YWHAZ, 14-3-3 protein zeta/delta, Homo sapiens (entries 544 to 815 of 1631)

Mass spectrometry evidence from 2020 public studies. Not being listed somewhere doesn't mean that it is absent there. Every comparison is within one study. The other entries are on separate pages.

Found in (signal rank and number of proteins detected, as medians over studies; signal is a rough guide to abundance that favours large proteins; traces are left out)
• adipose-derived stem cells	no. 73 of 3100 (1 study)
• peripheral blood leukocytes	no. 84 of 4100 (1 study)
• gingiva	no. 50 of 1400 (1 study)
• fibroblasts (Homo sapiens with Murine respirovirus)	no. 110 of 7300 (1 study)
• intermediate monocytes	no. 85 of 4100 (1 study)
• HepAD38 cells	no. 88 of 4400 (1 study)
• HEK293T cells (Homo sapiens with Human immunodeficiency virus 2)	no. 38 of 820 (1 study)
• myoblasts	no. 69 of 2700 (2 studies, 53 to 85)
• 2102Ep cells	no. 76 of 3200 (1 study)
• leukocytes	no. 40 of 880 (1 study)
• exocrine pancreas parenchyma	no. 67 of 2500 (1 study)
• colon	no. 71 of 2700 (11 studies, middle half 50 to 100)
• A549 cells (Homo sapiens with Influenza A virus)	no. 110 of 7100 (4 studies, 63 to 260)
• iPSC-derived neuronal cells	no. 120 of 7600 (1 study)
• BT12 cells	no. 66 of 2400 (1 study)
• urothelial cells	no. 120 of 7500 (1 study)
• Calu-3 cells (Homo sapiens with Severe acute respiratory syndrome coronavirus 2)	no. 120 of 7400 (4 studies, 33 to 360)
• circulating osteoprogenitor cells	no. 73 of 2900 (1 study)
• IMR-32 cells	no. 77 of 3200 (1 study)
• pluripotent stem cells	no. 100 of 5600 (1 study)
• induced pluripotent stem cells	no. 110 of 7000 (18 studies, middle half 59 to 250)
• NCI-H838 cells	no. 77 of 3100 (1 study)
• maternal-fetal contact region	no. 48 of 1200 (1 study)
• midbrain organoids	no. 92 of 4400 (2 studies, 14 to 170)
• urothelial cells (Homo sapiens with BK polyomavirus)	no. 120 of 7500 (1 study)
• KYSE-270 cells	no. 130 of 8300 (1 study)
• adrenal gland	no. 110 of 6300 (3 studies, 110 to 180)
• OCI-AML2 cells	no. 100 of 5200 (2 studies, 55 to 150)
• iPSC-derived cardiac cells	no. 120 of 6800 (1 study)
• ML-2 cells	no. 110 of 5800 (1 study)
• colon submucosa/wall	no. 78 of 3000 (1 study)
• Huh-7 Lunet cells	no. 74 of 2700 (1 study)
• medulloblastoma tumor	no. 130 of 8300 (1 study)
• NB1 cells	no. 130 of 8300 (2 studies, 20 to 240)
• bile duct	no. 75 of 2800 (2 studies, 56 to 94)
• MDA-MB-231-LM2 cells	no. 110 of 5600 (1 study)
• HEK293T cells	no. 99 of 4700 (50 studies, middle half 48 to 160)
• H460 cells	no. 100 of 4800 (2 studies, 91 to 110)
• aortic valve	no. 91 of 3800 (1 study)
• lymph node	no. 66 of 2000 (1 study)
• BT-549 cells	no. 110 of 5900 (4 studies, 41 to 250)
• SK-BR-3 cells	no. 110 of 5600 (3 studies, 64 to 210)
• anterior lens capsule	no. 110 of 5500 (1 study)
• A549 cells (Homo sapiens with Severe acute respiratory syndrome coronavirus 2)	no. 94 of 4100 (4 studies, 57 to 500)
• tear fluid and conjunctival cells	no. 49 of 1100 (1 study)
• GP2d cells	no. 120 of 6200 (1 study)
• T-REx-293 cells	no. 120 of 7100 (2 studies, 94 to 160)
• tear fluid	no. 68 of 2100 (8 studies, middle half 39 to 98)
• hematopoietic stem cells	no. 88 of 3500 (1 study)
• SK-N-SH cells (Homo sapiens with West Nile virus)	no. 85 of 3200 (1 study)
• BeWo b30 cells	no. 96 of 4000 (1 study)
• WPMY-1 cells	no. 84 of 3100 (1 study)
• myoblasts (Homo sapiens with Zika virus)	no. 87 of 3300 (1 study)
• Caco-2 cells	no. 100 of 4500 (7 studies, 32 to 140)
• MOLT-16 cells	no. 88 of 3400 (1 study)
• iPSC-derived microglia	no. 100 of 4800 (4 studies, 39 to 150)
• sperm	no. 88 of 3300 (8 studies, middle half 74 to 100)
• skin tumor	no. 90 of 3500 (2 studies, 70 to 110)
• THP-1 macrophages (Homo sapiens with Vaccinia virus)	no. 130 of 7200 (1 study)
• liver metastasis	no. 130 of 7000 (1 study)
• NCI-H23 cells	no. 110 of 5400 (2 studies, 92 to 140)
• ovarian clear cell carcinoma cells	no. 120 of 6100 (1 study)
• skeletal muscle organoids	no. 47 of 920 (1 study)
• dermal microvascular endothelial cells	no. 130 of 6700 (2 studies, 65 to 190)
• MNT-1 cells	no. 120 of 5800 (2 studies, 110 to 120)
• colon organoids	no. 90 of 3300 (3 studies, 14 to 93)
• A549 cells (Homo sapiens with Human adenovirus C serotype 5)	no. 120 of 5600 (1 study)
• peripheral blood mononuclear cells	no. 120 of 5900 (5 studies, 16 to 150)
• MM.1S cells	no. 120 of 5600 (8 studies, middle half 91 to 170)
• OKF6/TERT1 cells	no. 100 of 4100 (1 study)
• iPSC-derived retinal pigment epithelium	no. 140 of 7600 (1 study)
• SK-N-SH cells (Homo sapiens with Japanese encephalitis virus)	no. 90 of 3200 (1 study)
• HEK293T cells (Homo sapiens with Human immunodeficiency virus 1)	no. 45 of 800 (1 study)
• SiHa cells (Homo sapiens with Human papillomavirus type 16)	no. 100 of 3900 (1 study)
• MUTZ-3 cells	no. 100 of 4200 (1 study)
• neuroblastoma cells	no. 64 of 1600 (3 studies, 16 to 99)
• ovary	no. 98 of 3600 (2 studies, 86 to 110)
• JeKo-1 cells	no. 120 of 5500 (1 study)
• PLB-985 cells	no. 130 of 5900 (1 study)
• prostate tumor xenograft	no. 64 of 1500 (1 study)
• THP-1 cells	no. 110 of 4400 (20 studies, middle half 52 to 150)
• infrarenal aorta	no. 80 of 2300 (1 study)
• chorionic villus	no. 43 of 680 (1 study)
• endometrial stromal cells	no. 59 of 1300 (1 study)
• fibroblasts	no. 130 of 5700 (6 studies, 27 to 760)
• LN-18 cells	no. 79 of 2300 (1 study)
• premotor cortex	no. 100 of 3700 (1 study)
• LM3 cells	no. 120 of 5300 (1 study)
• epiretinal membrane	no. 57 of 1200 (1 study)
• seminal vesicle	no. 72 of 1800 (1 study)
• SGBS preadipocytes	no. 86 of 2600 (1 study)
• bone marrow plasma cells	no. 120 of 4900 (2 studies, 43 to 190)
• HaCaT cells	no. 81 of 2300 (10 studies, middle half 48 to 180)
• DAOY cells	no. 130 of 5900 (2 studies, 45 to 220)
• SU-DIPGXIII cells	no. 87 of 2600 (1 study)
• monocytes (Homo sapiens with Zika virus)	no. 91 of 2800 (1 study)
• menstrual blood-derived mesenchymal stem cells	no. 61 of 1300 (1 study)
• HPNE cells	no. 88 of 2600 (2 studies, 55 to 120)
• TEX cells	no. 140 of 6800 (1 study)
• adipocytes	no. 100 of 3700 (2 studies, 34 to 180)
• fibroblasts (Homo sapiens with human cytomegalovirus)	no. 140 of 6600 (1 study)
• thyroid	no. 77 of 1900 (3 studies, 22 to 93)
• brainstem organoids	no. 96 of 3000 (1 study)
• HCA2 fibroblasts	no. 78 of 2000 (1 study)
• embryoid bodies	no. 150 of 7200 (1 study)
• Expi293F cells	no. 100 of 3400 (1 study)
• lens	no. 52 of 880 (2 studies, 49 to 56)
• nasal epithelium ALI culture (Homo sapiens with Severe acute respiratory syndrome coronavirus 2)	no. 120 of 4300 (1 study)
• skin	no. 75 of 1800 (17 studies, middle half 59 to 140)
• SK-N-SH cells	no. 100 of 3300 (1 study)
• lymph node perfusate	no. 69 of 1500 (1 study)
• AC16 cells (Homo sapiens with Severe acute respiratory syndrome coronavirus 2)	no. 120 of 4400 (1 study)
• acute myeloid leukemia cells	no. 120 of 4300 (1 study)
• Hs68 cells	no. 62 of 1200 (1 study)
• osteoblasts	no. 150 of 7100 (1 study)
• colon mucosa	no. 110 of 3700 (4 studies, 68 to 140)
• NCI-H1568 cells	no. 160 of 7200 (1 study)
• nasal epithelium ALI culture	no. 120 of 4300 (1 study)
• buccal epithelial cells	no. 39 of 440 (1 study)
• HK-2 cells (Homo sapiens with Severe acute respiratory syndrome coronavirus 2)	no. 120 of 4300 (1 study)
• femoral artery	no. 110 of 3600 (1 study)
• CuFi-5 cells	no. 110 of 3700 (1 study)
• mesangial cells	no. 160 of 6800 (1 study)
• endometrial organoids	no. 61 of 1100 (1 study)
• interventricular septum	no. 140 of 5400 (1 study)
• pericytes (Homo sapiens with Severe acute respiratory syndrome coronavirus 2)	no. 150 of 6500 (1 study)
• THP-1 cells (Homo sapiens with Semliki Forest virus)	no. 130 of 4900 (1 study)
• placental villi	no. 110 of 3200 (1 study)
• T47D cells	no. 120 of 4300 (8 studies, middle half 47 to 240)
• SK-N-SH cells (Homo sapiens with Severe acute respiratory syndrome coronavirus 2)	no. 130 of 4600 (1 study)
• epidermis	no. 83 of 1900 (5 studies, 16 to 230)
• pheochromocytoma cells	no. 120 of 3600 (1 study)
• honeycomb cyst airway	no. 120 of 3500 (1 study)
• breast cell lines	no. 94 of 2300 (1 study)
• iPSC-derived macrophages	no. 130 of 4500 (4 studies, 51 to 220)
• cervix	no. 42 of 460 (1 study)
• macrophages	no. 120 of 3600 (2 studies, 56 to 180)
• nasal secretions	no. 74 of 1400 (1 study)
• HFE145 cells	no. 97 of 2400 (1 study)
• glomeruli	no. 56 of 790 (5 studies, 37 to 160)
• Huh7 cells (Homo sapiens with Severe acute respiratory syndrome coronavirus 2)	no. 150 of 5900 (2 studies, 150 to 160)
• C-28/I2 cells	no. 120 of 3800 (1 study)
• bronchoalveolar lavage fluid	no. 86 of 1800 (5 studies, 37 to 370)
• pericytes (Homo sapiens with Human immunodeficiency virus 1 with Severe acute respiratory syndrome coronavirus 2)	no. 160 of 6500 (1 study)
• KM12L4a cells	no. 150 of 5600 (1 study)
• WM989-A6-G3 cells	no. 34 of 280 (1 study)
• epidermis of skin equivalent	no. 120 of 3700 (1 study)
• meningioma	no. 66 of 1100 (3 studies, 57 to 91)
• Caco-2 cells (Homo sapiens with Severe acute respiratory syndrome coronavirus 2)	no. 140 of 5100 (4 studies, 96 to 160)
• thoracic aorta	no. 170 of 6800 (1 study)
• iPSC-derived podocytes	no. 120 of 3400 (1 study)
• Purkinje cells	no. 120 of 3400 (1 study)
• Hs 578T cells	no. 150 of 5600 (2 studies, 50 to 260)
• pelvis	no. 150 of 5400 (1 study)
• MSTO-211H spheroids	no. 39 of 360 (1 study)
• RPMI-8226 cells	no. 140 of 4900 (3 studies, 130 to 180)
• renal proximal tubular epithelial cells	no. 180 of 7500 (1 study)
• blood neutrophils	no. 120 of 3500 (10 studies, middle half 99 to 150)
• HD-MB03 cells	no. 140 of 4300 (2 studies)
• placental villi (Homo sapiens with Zika virus)	no. 120 of 3200 (1 study)
• vestibular schwannoma	no. 48 of 530 (1 study)
• internal thoracic artery endothelial cells	no. 110 of 3000 (1 study)
• C-33 A cells	no. 77 of 1400 (1 study)
• SiHa cells	no. 79 of 1400 (1 study)
• bone marrow mesenchymal stem cells	no. 130 of 4000 (3 studies, 11 to 380)
• melanoma tumor	no. 110 of 2700 (1 study)
• prostate cancer cells	no. 140 of 4500 (4 studies, 41 to 720)
• A549-hACE2 cells	no. 170 of 6700 (1 study)
• renal proximal tubular epithelial cells (Homo sapiens with BK polyomavirus)	no. 180 of 7500 (1 study)
• embryo	no. 74 of 1200 (1 study)
• HCC827 cells	no. 140 of 4500 (2 studies, 75 to 210)
• A549-hACE2 cells (Homo sapiens with Severe acute respiratory syndrome coronavirus 2)	no. 180 of 6700 (1 study)
• glioblastoma stem cells	no. 120 of 2900 (2 studies, 72 to 160)
• HEK293T cells (Homo sapiens with Severe acute respiratory syndrome coronavirus 2)	no. 160 of 5200 (1 study)
• SD-1 cells	no. 160 of 5700 (1 study)
• gingival crevicular fluid	no. 65 of 880 (1 study)
• sonicate fluid	no. 94 of 1900 (2 studies, 71 to 120)
• gingival crevicular fluid (Homo sapiens with microbial community)	no. 110 of 2500 (1 study)
• left atrium	no. 160 of 5300 (1 study)
• abdominal aorta	no. 54 of 600 (1 study)
• visceral adipose tissue	no. 100 of 2300 (3 studies, 23 to 120)
• KM12 cells	no. 160 of 5500 (2 studies, 130 to 200)
• OMM2.3 cells	no. 130 of 3300 (1 study)
• bladder cancer cell lines	no. 160 of 4900 (1 study)
• Burkitt lymphoma tumor	no. 160 of 4900 (1 study)
• A673 cells	no. 170 of 5900 (2 studies, 150 to 190)
• naive pluripotent stem cells	no. 150 of 4300 (1 study)
• C3A cells	no. 130 of 3400 (1 study)
• inner limiting membrane	no. 59 of 670 (1 study)
• glomerulus	no. 92 of 1600 (6 studies, 55 to 130)
• RC-K8 cells	no. 200 of 7800 (1 study)
• iPSC-derived astrocytes	no. 190 of 6800 (4 studies, 38 to 670)
• small airway	no. 120 of 2600 (1 study)
• low-grade serous ovarian cancer cells	no. 140 of 3400 (1 study)
• retina	no. 150 of 4100 (2 studies, 67 to 230)
• kidney cortex	no. 130 of 3100 (3 studies, 120 to 250)
• synovial membrane	no. 200 of 7000 (1 study)
• lung alveoli	no. 97 of 1700 (1 study)
• NCI-H929 cells	no. 220 of 8500 (1 study)
• Tig120 fibroblasts	no. 140 of 3500 (1 study)
• lung airway cells	no. 92 of 1500 (1 study)
• cardiac microtissue	no. 140 of 3300 (1 study)
• metastatic pancreatic ductal adenocarcinoma tumor	no. 200 of 7000 (1 study)
• uterosacral ligament	no. 72 of 870 (1 study)
• saliva (microbial community with Homo sapiens)	no. 82 of 1100 (1 study)
• MDA-MB-435 cells	no. 110 of 2000 (1 study)
• HaCaT cells (Homo sapiens with Human alphaherpesvirus 1)	no. 190 of 5800 (1 study)
• HFFF-TERT fibroblasts (Homo sapiens with Vaccinia virus)	no. 210 of 6900 (2 studies, 150 to 260)
• astrocytes (Homo sapiens with Severe acute respiratory syndrome coronavirus 2)	no. 190 of 5600 (1 study)
• epithelium overlying fibroblastic foci	no. 120 of 2500 (1 study)
• mature scar	no. 94 of 1400 (1 study)
• embryonic stem cells	no. 210 of 7200 (5 studies, 35 to 560)
• NCI-H292 cells	no. 110 of 2000 (1 study)
• BPH1 cells	no. 100 of 1600 (1 study)
• iPSC-derived skeletal muscle cells	no. 86 of 1200 (1 study)
• cancer-associated fibroblasts	no. 210 of 6700 (2 studies, 91 to 320)
• OCI-Ly1 cells	no. 220 of 7900 (1 study)
• AMO-1 cells	no. 160 of 3900 (2 studies, 89 to 230)
• imBMEP-A cells	no. 150 of 3500 (1 study)
• pancreatic tumor stroma	no. 110 of 1900 (1 study)
• testis	no. 160 of 3900 (2 studies, 16 to 300)
• UM-UC-3 cells	no. 170 of 4100 (2 studies, 40 to 290)
• ReN-derived astrocytes	no. 120 of 2300 (1 study)
• breast	no. 120 of 2300 (6 studies, 14 to 260)
• SCC-25 cells	no. 150 of 3300 (1 study)
• intestine	no. 130 of 2400 (2 studies, 120 to 140)
• HFFF-TERT fibroblasts	no. 220 of 6900 (2 studies, 160 to 270)
• SUIT-2.028 cells	no. 110 of 1700 (1 study)
• cancer cell lines	no. 220 of 6900 (2 studies, 150 to 280)
• fibroblastic foci	no. 120 of 2000 (2 studies, 93 to 140)
• mural thrombus	no. 110 of 1700 (1 study)
• Kasumi-1 cells	no. 180 of 4500 (3 studies, 160 to 370)
• T2 cells	no. 180 of 4700 (1 study)
• air-liquid interface bronchial epithelial cultures (Homo sapiens with Rhinovirus C)	no. 120 of 1900 (1 study)
• kidney	no. 140 of 2700 (10 studies, middle half 120 to 260)
• nasal mucosa	no. 130 of 2400 (2 studies, 66 to 200)
• HSC-6 cells	no. 160 of 3200 (1 study)
• LNCaP-abl cells	no. 120 of 1900 (1 study)
• exocrine pancreas	no. 210 of 5800 (2 studies, 110 to 310)
• skull	no. 180 of 4200 (2 studies, 110 to 240)
• HepG2 cells	no. 210 of 5600 (21 studies, middle half 78 to 300)
• chorionic villi	no. 94 of 1100 (2 studies, 80 to 110)
• SNU-423 cells	no. 220 of 6600 (1 study)
• D283 Med cells	no. 270 of 9600 (1 study)
• H1792 cells	no. 150 of 2900 (1 study)
• HL-60 cells	no. 190 of 4600 (6 studies, 94 to 580)
• iPSC-derived endothelial cells	no. 230 of 6700 (1 study)
• Huh1 cells	no. 220 of 5900 (2 studies, 150 to 280)
• PEO1 cells	no. 220 of 6300 (1 study)
• appendix	no. 130 of 2000 (1 study)
• dental pulp	no. 86 of 870 (1 study)
• dental plaque (microbial community with Homo sapiens)	no. 150 of 2500 (1 study)
• T-ALL cells	no. 200 of 4800 (2 studies, 130 to 280)
• Calu-3 cells	no. 260 of 7400 (2 studies, 33 to 480)
• vertebral bone	no. 56 of 360 (1 study)
• kidney tubulointerstitium	no. 240 of 6800 (1 study)
• articular cartilage	no. 190 of 3800 (2 studies, 110 to 260)
• IMR-90 cells	no. 260 of 7500 (1 study)
• iPS cells	no. 180 of 3400 (5 studies, 19 to 200)
• HFFF-TERT fibroblasts (Homo sapiens with Human betaherpesvirus 5)	no. 260 of 7000 (2 studies, 110 to 410)
• EA.hy926 cells	no. 280 of 7900 (2 studies, 260 to 290)
• proximal tubular epithelial cells	no. 250 of 6400 (1 study)
• kidney tubules	no. 220 of 5000 (1 study)
• uterine fluid	no. 160 of 2400 (1 study)
• craniopharyngioma	no. 200 of 3600 (1 study)
• Hep3B2.1-7 cells	no. 270 of 6600 (1 study)
• 1BR3-hTERT cells	no. 290 of 7400 (1 study)
• right atrium	no. 240 of 5200 (2 studies, 140 to 340)
• pleura	no. 250 of 5500 (1 study)
• pericytes	no. 270 of 6500 (1 study)
• red blood cells	no. 75 of 490 (9 studies, middle half 74 to 87)
• hepatocyte spheroids	no. 190 of 3200 (3 studies, 170 to 220)